**Glycine max DHAR2 DHAR class glutathione S-transferase**

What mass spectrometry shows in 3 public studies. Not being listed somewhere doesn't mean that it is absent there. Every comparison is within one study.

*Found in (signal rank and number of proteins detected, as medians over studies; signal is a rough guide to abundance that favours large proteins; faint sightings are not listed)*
alternative protein food  rank 270 of 4300 (1 study)
root  rank 1400 of 5500 (1 study)

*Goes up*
Tetranychus urticae infestation (21 days) vs not infested, in leaves of soybean plants (Glycine max): 2.9-fold (n=3)